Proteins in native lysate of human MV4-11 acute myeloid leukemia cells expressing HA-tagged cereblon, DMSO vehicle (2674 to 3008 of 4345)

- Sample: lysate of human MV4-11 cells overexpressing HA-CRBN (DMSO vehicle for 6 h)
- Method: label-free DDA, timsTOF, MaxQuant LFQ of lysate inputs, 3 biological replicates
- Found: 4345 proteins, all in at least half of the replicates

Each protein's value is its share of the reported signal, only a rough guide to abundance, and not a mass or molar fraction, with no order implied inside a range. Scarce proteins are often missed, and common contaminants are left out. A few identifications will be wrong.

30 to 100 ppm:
- ABCD3 – ATP-binding cassette sub-family D member 3
- ABHD12 – Lysophosphatidylserine lipase ABHD12
- ACAA1 – 3-ketoacyl-CoA thiolase, peroxisomal
- ACO1 – Cytoplasmic aconitate hydratase
- ACSF3 – Malonate--CoA ligase ACSF3, mitochondrial
- ACY1 – Aminoacylase-1
- ADD2 – Beta-adducin
- AGPAT2 – 1-acyl-sn-glycerol-3-phosphate acyltransferase beta
- AKT1 – RAC-alpha serine/threonine-protein kinase
- ALG8 – Dolichyl pyrophosphate Glc1Man9GlcNAc2 alpha-1,3-glucosyltransferase
- ANAPC2 – Anaphase-promoting complex subunit 2
- ANAPC7 – Anaphase-promoting complex subunit 7
- APOBEC3B – DNA dC->dU-editing enzyme APOBEC-3B
- APOO – MICOS complex subunit MIC26
- AQR – RNA helicase aquarius
- ARFIP2 – Arfaptin-2
- ARHGAP30 – Rho GTPase-activating protein 30
- ARL2 – ADP-ribosylation factor-like protein 2
- ARMT1 – Damage-control phosphatase ARMT1
- ASMTL – Probable bifunctional dTTP/UTP pyrophosphatase/methyltransferase protein
- ATF7IP – Activating transcription factor 7-interacting protein 1
- ATG7 – Ubiquitin-like modifier-activating enzyme ATG7
- ATP5IF1 – ATPase inhibitor, mitochondrial
- ATXN2 – Ataxin-2
- BACC1 – BPTF-associated chromatin complex component 1
- BAG1 – BAG family molecular chaperone regulator 1
- BASP1 – Brain acid soluble protein 1
- BCL7A – B-cell CLL/lymphoma 7 protein family member A
- BCL7C – B-cell CLL/lymphoma 7 protein family member C
- BCS1L – Mitochondrial chaperone BCS1
- BLM – RecQ-like DNA helicase BLM
- BORCS7 – BLOC-1-related complex subunit 7
- BUD23 – 18S rRNA (guanine-N(7))-methyltransferase
- C5orf22 – UPF0489 protein C5orf22
- C9orf40 – Uncharacterized protein C9orf40
- CACTIN – Splicing factor Cactin
- CCDC167 – Coiled-coil domain-containing protein 167
- CCDC22 – Coiled-coil domain-containing protein 22
- CCDC32 – Coiled-coil domain-containing protein 32
- CCDC43 – Coiled-coil domain-containing protein 43
- CCDC51 – Mitochondrial potassium channel
- CCDC9 – Coiled-coil domain-containing protein 9
- CCM2 – Cerebral cavernous malformations 2 protein
- CCNB2 – G2/mitotic-specific cyclin-B2
- CD4 – T-cell surface glycoprotein CD4
- CD63 – CD63 antigen
- CD82 – CD82 antigen
- CDC73 – Parafibromin
- CDK7 – Cyclin-dependent kinase 7
- CENPF – Centromere protein F
- CHAF1A – Chromatin assembly factor 1 subunit A
- CHCHD1 – Small ribosomal subunit protein mS37
- CHCHD4 – Mitochondrial intermembrane space import and assembly protein 40
- CHD8 – Chromodomain-helicase-DNA-binding protein 8
- CHP1 – Calcineurin B homologous protein 1
- CLASP2 – CLIP-associating protein 2
- CMSS1 – Protein CMSS1
- CNOT9 – CCR4-NOT transcription complex subunit 9
- COL2A1 – Collagen alpha-1(II) chain
- COMMD3 – COMM domain-containing protein 3
- COMMD5 – COMM domain-containing protein 5
- COX15 – Heme A synthase COX15
- CTBP2 – C-terminal-binding protein 2
- CTDP1 – RNA polymerase II subunit A C-terminal domain phosphatase
- CTNNA1 – Catenin alpha-1
- CTR9 – RNA polymerase-associated protein CTR9 homolog
- CTSS – Cathepsin S
- CWF19L2 – CWF19-like protein 2
- CYP51A1 – Lanosterol 14-alpha demethylase
- DCP1A – mRNA-decapping enzyme 1A
- DCTN3 – Dynactin subunit 3
- DDAH2 – Putative hydrolase DDAH2
- DDX19B – ATP-dependent RNA helicase DDX19B
- DDX50 – ATP-dependent RNA helicase DDX50
- DDX56 – Probable ATP-dependent RNA helicase DDX56
- DECR2 – Peroxisomal 2,4-dienoyl-CoA reductase [(3E)-enoyl-CoA-producing]
- DFFA – DNA fragmentation factor subunit alpha
- DHX36 – ATP-dependent DNA/RNA helicase DHX36
- DIMT1 – Dimethyladenosine transferase
- DMAP1 – DNA methyltransferase 1-associated protein 1
- DNAAF10 – Dynein axonemal assembly factor 10
- DNAJB12 – DnaJ homolog subfamily B member 12
- DNAJC11 – DnaJ homolog subfamily C member 11
- DOCK10 – Dedicator of cytokinesis protein 10
- DPM3 – Dolichol-phosphate mannosyltransferase subunit 3
- DRG2 – Developmentally-regulated GTP-binding protein 2
- DSCC1 – Sister chromatid cohesion protein DCC1
- EHBP1L1 – EH domain-binding protein 1-like protein 1
- ELP1 – Elongator complex protein 1
- ELP2 – Elongator complex protein 2
- EMC10 – ER membrane protein complex subunit 10
- EMC4 – ER membrane protein complex subunit 4
- EMC6 – ER membrane protein complex subunit 6
- EMC8 – ER membrane protein complex subunit 8
- ERAP1 – Endoplasmic reticulum aminopeptidase 1
- ERGIC2 – Endoplasmic reticulum-Golgi intermediate compartment protein 2
- ERGIC3 – Endoplasmic reticulum-Golgi intermediate compartment protein 3
- ERMP1 – Endoplasmic reticulum metallopeptidase 1
- ESS2 – Splicing factor ESS-2 homolog
- ETV6 – Transcription factor ETV6
- EVI2B – Protein EVI2B
- EVL – Ena/VASP-like protein
- FADD – FAS-associated death domain protein
- FAHD1 – Oxaloacetate tautomerase FAHD1, mitochondrial
- FAM118B – Protein FAM118B
- FAM32A – Protein FAM32A
- FAU – Ubiquitin-like FUBI-ribosomal protein eS30 fusion protein
- FIBP – Acidic fibroblast growth factor intracellular-binding protein
- FLAD1 – FAD synthase
- FTO – Alpha-ketoglutarate-dependent dioxygenase FTO
- FTSJ1 – tRNA (cytidine(32)/guanosine(34)-2'-O)-methyltransferase
- FXN – Frataxin, mitochondrial
- GATAD2B – Transcriptional repressor p66-beta
- GCHFR – GTP cyclohydrolase 1 feedback regulatory protein
- GDI1 – Rab GDP dissociation inhibitor alpha
- GET4 – Golgi to ER traffic protein 4 homolog
- GGA1 – ADP-ribosylation factor-binding protein GGA1
- GID8 – Glucose-induced degradation protein 8 homolog
- GINS1 – DNA replication complex GINS protein PSF1
- GINS3 – DNA replication complex GINS protein PSF3
- GINS4 – DNA replication complex GINS protein SLD5
- GMDS – GDP-mannose 4,6 dehydratase
- GMNN – Geminin
- GMPPA – Mannose-1-phosphate guanylyltransferase regulatory subunit alpha
- GOLGA3 – Golgin subfamily A member 3
- GOLGA7 – Golgin subfamily A member 7
- GTF2A1 – Transcription initiation factor IIA subunit 1
- GTSF1 – Gametocyte-specific factor 1
- H1-10 – Histone H1.10
- HAGH – Hydroxyacylglutathione hydrolase, mitochondrial
- HAUS8 – HAUS augmin-like complex subunit 8
- HAX1 – HCLS1-associated protein X-1
- HNMT – Histamine N-methyltransferase
- HOMER3 – Homer protein homolog 3
- HOXC4 – Homeobox protein Hox-C4
- HRAS – GTPase HRas
- HSPA13 – Heat shock 70 kDa protein 13
- IFI35 – Interferon-induced 35 kDa protein
- IFT27 – Intraflagellar transport protein 27 homolog
- IL1RAP – Interleukin-1 receptor accessory protein
- INF2 – Inverted formin-2
- INIP – SOSS complex subunit C
- INPPL1 – Phosphatidylinositol 3,4,5-trisphosphate 5-phosphatase 2
- INTS13 – Integrator complex subunit 13
- IPO11 – Importin-11
- IRF5 – Interferon regulatory factor 5
- ISCU – Iron-sulfur cluster assembly enzyme ISCU
- ISOC1 – Isochorismatase domain-containing protein 1
- ITM2C – Integral membrane protein 2C
- JAGN1 – Protein jagunal homolog 1
- KDELR1 – ER lumen protein-retaining receptor 1
- KDM3B – Lysine-specific demethylase 3B
- KIFBP – KIF-binding protein
- KIFC1 – Kinesin-like protein KIFC1
- KNSTRN – Small kinetochore-associated protein
- KPNA1 – Importin subunit alpha-5
- LAT2 – Linker for activation of T-cells family member 2
- LDB1 – LIM domain-binding protein 1
- LMO7 – LIM domain only protein 7
- LNPK – Endoplasmic reticulum junction formation protein lunapark
- LRCH4 – Leucine-rich repeat and calponin homology domain-containing protein 4
- LYN – Tyrosine-protein kinase Lyn
- MACROD1 – ADP-ribose glycohydrolase MACROD1
- MAGED2 – Melanoma-associated antigen D2
- MAPK3 – Mitogen-activated protein kinase 3
- MDN1 – Midasin
- MFN2 – Mitofusin-2
- MIA3 – Transport and Golgi organization protein 1 homolog
- MICU1 – Calcium uptake protein 1, mitochondrial
- MLF2 – Myeloid leukemia factor 2
- MNDA – Myeloid cell nuclear differentiation antigen
- MPHOSPH6 – M-phase phosphoprotein 6
- MPP1 – 55 kDa erythrocyte membrane protein
- MRPL24 – Large ribosomal subunit protein uL24m
- MRPL47 – Large ribosomal subunit protein uL29m
- MRPL51 – Large ribosomal subunit protein mL51
- MRPS18A – Large ribosomal subunit protein mL66
- MRPS25 – Small ribosomal subunit protein mS25
- MT1X/MT1G/MT2A/… – Metallothionein-1X
- MTA1 – Metastasis-associated protein MTA1
- MVD – Diphosphomevalonate decarboxylase
- NCBP2AS2 – Protein NCBP2AS2
- NCEH1 – Neutral cholesterol ester hydrolase 1
- NDE1 – Nuclear distribution protein nudE homolog 1
- NDUFA7 – NADH dehydrogenase [ubiquinone] 1 alpha subcomplex subunit 7
- NDUFAF1 – Complex I intermediate-associated protein 30, mitochondrial
- NDUFAF4 – NADH dehydrogenase [ubiquinone] 1 alpha subcomplex assembly factor 4
- NDUFS4 – NADH dehydrogenase [ubiquinone] iron-sulfur protein 4, mitochondrial
- NEK7 – Serine/threonine-protein kinase Nek7
- NEMF – Ribosome quality control complex subunit NEMF
- NGDN – Neuroguidin
- NIBAN1 – Protein Niban 1
- NIF3L1 – NIF3-like protein 1
- NIPBL – Nipped-B-like protein
- NIPSNAP3A – Protein NipSnap homolog 3A
- NKRF – NF-kappa-B-repressing factor
- NOB1 – RNA-binding protein NOB1
- NOL6 – Nucleolar protein 6
- NR2C2AP – Nuclear receptor 2C2-associated protein
- NRBP1 – Nuclear receptor-binding protein
- NSD3 – Histone-lysine N-methyltransferase NSD3
- NUCB1 – Nucleobindin-1
- NUP188 – Nucleoporin NUP188
- OGFOD1 – Prolyl 3-hydroxylase OGFOD1
- OTULIN – Ubiquitin thioesterase otulin
- PAK1 – Serine/threonine-protein kinase PAK 1
- PAN3 – PAN2-PAN3 deadenylation complex subunit PAN3
- PARN – Poly(A)-specific ribonuclease PARN
- PAXX – Protein PAXX
- PCBD1 – Pterin-4-alpha-carbinolamine dehydratase
- PCID2 – PCI domain-containing protein 2
- PCK2 – Phosphoenolpyruvate carboxykinase [GTP], mitochondrial
- PDCD11 – Protein RRP5 homolog
- PDIA5 – Protein disulfide-isomerase A5
- PEF1 – Peflin
- PEX19 – Peroxisomal biogenesis factor 19
- PI4KA – Phosphatidylinositol 4-kinase alpha
- PIGS – GPI-anchor transamidase component PIGS
- PIGU – GPI-anchor transamidase component PIGU
- PIK3R1 – Phosphatidylinositol 3-kinase regulatory subunit alpha
- PITHD1 – PITH domain-containing protein 1
- PLA2G4A – Cytosolic phospholipase A2
- PLCG2 – 1-phosphatidylinositol 4,5-bisphosphate phosphodiesterase gamma-2
- PLPPR3 – Phospholipid phosphatase-related protein type 3
- PLSCR1 – Phospholipid scramblase 1
- PNO1 – RNA-binding protein PNO1
- POGLUT3 – Protein O-glucosyltransferase 3
- POLA2 – DNA polymerase alpha subunit B
- POLD3 – DNA polymerase delta subunit 3
- POLDIP2 – Polymerase delta-interacting protein 2
- POLE4 – DNA polymerase epsilon subunit 4
- POLR1E – DNA-directed RNA polymerase I subunit RPA49
- POLR1F – DNA-directed RNA polymerase I subunit RPA43
- POLR1G – DNA-directed RNA polymerase I subunit RPA34
- POLR2C – DNA-directed RNA polymerase II subunit RPB3
- POLR2D – DNA-directed RNA polymerase II subunit RPB4
- PRIM1 – DNA primase small subunit
- PRR11 – Proline-rich protein 11
- PRSS57 – Serine protease 57
- PSPH – Phosphoserine phosphatase
- PSTPIP2 – Proline-serine-threonine phosphatase-interacting protein 2
- PTMA – Prothymosin alpha
- PTP4A2 – Protein tyrosine phosphatase type IVA 2
- PTPRE – Receptor-type tyrosine-protein phosphatase epsilon
- PWP2 – Periodic tryptophan protein 2 homolog
- QTRT1 – Queuine tRNA-ribosyltransferase catalytic subunit 1
- RABEP1 – Rab GTPase-binding effector protein 1
- RBM6 – RNA-binding protein 6
- RCC1L – RCC1-like G exchanging factor-like protein
- RCL1 – RNA 3'-terminal phosphate cyclase-like protein
- RELA – Transcription factor p65
- REXO2 – Oligoribonuclease, mitochondrial
- RFTN1 – Raftlin
- RGS10 – Regulator of G-protein signaling 10
- RIDA – 2-iminobutanoate/2-iminopropanoate deaminase
- RIF1 – Telomere-associated protein RIF1
- RIOX1 – Ribosomal oxygenase 1
- RMDN3 – Regulator of microtubule dynamics protein 3
- RNF126 – E3 ubiquitin-protein ligase RNF126
- RPAP3 – RNA polymerase II-associated protein 3
- RPF2 – Ribosome production factor 2 homolog
- RPL7L1 – Ribosomal protein uL30-like
- RTF2 – Replication termination factor 2
- RUNX2 – Runt-related transcription factor 2
- S100A6 – Protein S100-A6
- SAP30BP – SAP30-binding protein
- SASH3 – SAM and SH3 domain-containing protein 3
- SDHAF2 – Succinate dehydrogenase assembly factor 2, mitochondrial
- SEPTIN8 – Septin-8
- SERINC1 – Serine incorporator 1
- SETMAR – Histone-lysine N-methyltransferase SETMAR
- SIRT2 – NAD-dependent protein deacetylase sirtuin-2
- SLC25A24 – Mitochondrial adenyl nucleotide antiporter SLC25A24
- SLC29A1 – Equilibrative nucleoside transporter 1
- SLC35E1 – Solute carrier family 35 member E1
- SLC38A2 – Sodium-coupled neutral amino acid symporter 2
- SLC43A3 – Equilibrative nucleobase transporter 1
- SLK – STE20-like serine/threonine-protein kinase
- SLX9 – Ribosome biogenesis protein SLX9 homolog
- SMARCAD1 – SWI/SNF-related matrix-associated actin-dependent regulator of chromatin subfamily A containing DEAD/H box 1
- SPAG7 – Sperm-associated antigen 7
- SPTAN1 – Spectrin alpha chain, non-erythrocytic 1
- SQLE – Squalene monooxygenase
- STARD7 – StAR-related lipid transfer protein 7, mitochondrial
- STAT6 – Signal transducer and activator of transcription 6
- STEEP1 – STING ER exit protein
- STXBP3 – Syntaxin-binding protein 3
- SWAP70 – Switch-associated protein 70
- SYNE3 – Nesprin-3
- SYNGR1 – Synaptogyrin-1
- TACC3 – Transforming acidic coiled-coil-containing protein 3
- TBC1D10B – TBC1 domain family member 10B
- TBL2 – Transducin beta-like protein 2
- TBL3 – Transducin beta-like protein 3
- TFDP1 – Transcription factor Dp-1
- TFIP11 – Tuftelin-interacting protein 11
- TMEM126A – Transmembrane protein 126A
- TMEM222 – Transmembrane protein 222
- TMEM30A – Cell cycle control protein 50A
- TOP2B – DNA topoisomerase 2-beta
- TOR1B – Torsin-1B
- TOX4 – TOX high mobility group box family member 4
- TPD52 – Tumor protein D52
- TRAF3IP3 – TRAF3-interacting JNK-activating modulator
- TRAPPC5 – Trafficking protein particle complex subunit 5
- TRIP12 – E3 ubiquitin-protein ligase TRIP12
- TRMT6 – tRNA (adenine(58)-N(1))-methyltransferase non-catalytic subunit TRM6
- TTYH3 – Protein tweety homolog 3
- UAP1 – UDP-N-acetylhexosamine pyrophosphorylase
- UBE2G1 – Ubiquitin-conjugating enzyme E2 G1
- UBE2T – Ubiquitin-conjugating enzyme E2 T
- UBE3C – Ubiquitin-protein ligase E3C
- UBR4 – E3 ubiquitin-protein ligase UBR4
- UBR7 – Putative E3 ubiquitin-protein ligase UBR7
- UBXN7 – UBX domain-containing protein 7
- URI1 – Unconventional prefoldin RPB5 interactor 1
- VPS37B – Vacuolar protein sorting-associated protein 37B
- WARS2 – Tryptophan--tRNA ligase, mitochondrial
- WASF2 – Actin-binding protein WASF2
- WASH2P – WAS protein family homolog 2
- WASHC4 – WASH complex subunit 4
- WDR3 – WD repeat-containing protein 3
- WDR36 – WD repeat-containing protein 36
- XPNPEP3 – Xaa-Pro aminopeptidase 3
- XRCC1 – DNA repair protein XRCC1
- YARS2 – Tyrosine--tRNA ligase, mitochondrial
- YEATS4 – YEATS domain-containing protein 4
- ZC3H11A – Zinc finger CCCH domain-containing protein 11A
- ZC3H13 – Zinc finger CCCH domain-containing protein 13
- ZC3H14 – Zinc finger CCCH domain-containing protein 14
- ZCRB1 – Zinc finger CCHC-type and RNA-binding motif-containing protein 1
- ZMIZ1 – Zinc finger MIZ domain-containing protein 1
- ZNF598 – E3 ubiquitin-protein ligase ZNF598
- ZNG1A/ZNG1C/ZNG1B/… – Zinc-regulated GTPase metalloprotein activator 1A
- ZWINT – Outer kinetochore KNL1 complex subunit ZWINT